## Saccharomyces cerevisiae Protein NSG2 (NSG2)

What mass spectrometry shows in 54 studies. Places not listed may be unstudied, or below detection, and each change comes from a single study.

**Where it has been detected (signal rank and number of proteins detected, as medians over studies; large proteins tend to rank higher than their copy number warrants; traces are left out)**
* cultured cells  no. 1600 of 3800 (40 studies, middle half 1400 to 2200)
* meiotic cells  no. 1600 of 2600 (1 study)

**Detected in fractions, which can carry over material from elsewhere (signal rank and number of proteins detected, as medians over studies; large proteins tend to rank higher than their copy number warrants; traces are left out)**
* cultured cells, ER membranes, Elo3 immunoisolation  no. 160 of 2100 (1 study)
* cultured cells, ER membranes, Rtn1 immunoisolation  no. 160 of 1600 (1 study)
* cultured cells, 6,000 g pellet  no. 540 of 4000 (1 study)
* cultured cells, carbonate-washed membranes  no. 510 of 2900 (1 study)
* cultured cells, mitochondria  no. 610 of 3000 (3 studies, 540 to 780)
* cultured cells, 3,000 g pellet  no. 740 of 3900 (1 study)
* cultured cells, 1,000 g pellet  no. 870 of 3900 (1 study)
* cultured cells, 12,000 g pellet  no. 920 of 3600 (1 study)
* cultured cells, insoluble fraction  no. 880 of 3200 (1 study)

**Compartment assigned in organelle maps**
* endoplasmic reticulum  yeast cells

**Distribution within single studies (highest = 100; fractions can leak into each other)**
* fractions of cultured cells: ER membranes, Rtn1 immunoisolation 100, carbonate-washed membranes 21, crude membranes 8, whole 4
* fractions of cultured cells: 6,000 g pellet 100, 3,000 g pellet 75, 1,000 g pellet 57, 12,000 g pellet 38, down to 24,000 g pellet 8

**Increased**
* Saccharomyces cerevisiae BY4741 cells grown in YPD | 41°C for 4 h vs 25°C, in wild-type | 2.3× (n=3)
* Saccharomyces cerevisiae BY4741 cells | 2 h glycerol at 37°C vs glucose, wild type | 1.7× (n=4)

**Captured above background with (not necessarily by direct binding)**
* anti-HA pull-downs from Saccharomyces cerevisiae cell lysates | HA-PUB1 WT pull-down vs background control pull-down | 7× (n=5)
* anti-ALFA pull-downs from Saccharomyces cerevisiae cells | ALFA-tagged Lcb1 pull-down vs untagged control pull-down | 2.9× (n=3)
* streptavidin pull-downs of biotinylated proteins from isolated mitochondria of Saccharomyces cerevisiae | intermembrane space APEX vs no APEX, wild type | quantified only in WT IMS-APEX (n=4)

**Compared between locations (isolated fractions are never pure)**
* Saccharomyces cerevisiae cells expressing Elo3 bait grown in SCD complete medium | Elo3-isolated ER membranes vs whole cell lysate | 23× higher (n=3)
* Saccharomyces cerevisiae cells expressing Rtn1 bait grown in SCD complete medium | Rtn1-isolated ER membranes vs whole cell lysate | 17× higher (n=3)

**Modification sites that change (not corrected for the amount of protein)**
* S15 phosphorylation (P53898): Saccharomyces cerevisiae wild-type cells grown in synthetic dextrose complete medium | nitrogen starvation vs exponential growth, wild type | 1.6× higher (n=6)
* S15 phosphorylation (P53898): Saccharomyces cerevisiae BY4741 cells | starvation vs exponential growth | 3.5× higher (n=2)
* S18 phosphorylation (P53898): Saccharomyces cerevisiae BY4741 cells | starvation vs exponential growth | 3.8× higher (n=2)
* S49 phosphorylation (P53898): Saccharomyces cerevisiae wild-type cells grown in synthetic dextrose complete medium | nitrogen starvation vs exponential growth, wild type | 1.9× higher (n=6)
* S63 phosphorylation (P53898): Saccharomyces cerevisiae cells grown in synthetic dextrose complete medium | rapamycin for 1 h vs untreated, in npr1 deletion cells | 3.2× higher (n=3)
* S63 phosphorylation (P53898): Saccharomyces cerevisiae wild-type cells grown in synthetic dextrose complete medium | nitrogen starvation vs exponential growth, wild type | 1.8× higher (n=6)
* S63 phosphorylation (P53898): Saccharomyces cerevisiae BY4741 cells | starvation vs exponential growth | 10× higher (n=2)
* S74 phosphorylation (P53898): Saccharomyces cerevisiae cells grown in synthetic dextrose complete medium | rim15 deletion vs wild type, both treated with rapamycin for 1 h | 2.6× lower (n=3)
* S74 phosphorylation (P53898): Saccharomyces cerevisiae wild-type cells grown in synthetic dextrose complete medium | nitrogen starvation vs exponential growth, wild type | 1.8× higher (n=6)
* S81 phosphorylation (P53898): Saccharomyces cerevisiae wild-type cells grown in synthetic dextrose complete medium | nitrogen starvation vs exponential growth, wild type | 2.2× higher (n=6)
* S82 phosphorylation (P53898): Saccharomyces cerevisiae wild-type cells grown in synthetic dextrose complete medium | nitrogen starvation vs exponential growth, wild type | 1.9× higher (n=6)
* S90 phosphorylation (P53898): Saccharomyces cerevisiae cells grown in synthetic dextrose complete medium | rapamycin for 1 h vs untreated, in npr1 deletion cells | 1.6× higher (n=3)
* S90 phosphorylation (P53898): Saccharomyces cerevisiae cells grown in SD medium | heat shock vs exponential growth, both untreated | 4.7× lower (n=3)
* S90 phosphorylation (P53898): Saccharomyces cerevisiae wild-type cells grown in synthetic dextrose complete medium | nitrogen starvation vs exponential growth, wild type | 2.5× higher (n=6)
* S90 phosphorylation (P53898): Saccharomyces cerevisiae BY4741 cells | starvation vs exponential growth | 4× lower (n=2)
* S93 phosphorylation (P53898): Saccharomyces cerevisiae cells grown in SD medium | heat shock vs exponential growth, both untreated | 5.5× lower (n=3)
* S93 phosphorylation (P53898): Saccharomyces cerevisiae wild-type cells grown in synthetic dextrose complete medium | nitrogen starvation vs exponential growth, wild type | 1.8× lower (n=6)
* S93 phosphorylation (P53898): Saccharomyces cerevisiae BY4741 cells | starvation vs exponential growth | 4.7× lower (n=2)
* T60 phosphorylation (P53898): Saccharomyces cerevisiae cells grown in synthetic dextrose complete medium | rapamycin for 1 h vs untreated, in npr1 deletion cells | 3.1× higher (n=3)
* T60 phosphorylation (P53898): Saccharomyces cerevisiae wild-type cells grown in synthetic dextrose complete medium | nitrogen starvation vs exponential growth, wild type | 2.8× higher (n=6)
* T60 phosphorylation (P53898): Saccharomyces cerevisiae BY4741 cells | starvation vs exponential growth | 8.1× higher (n=2)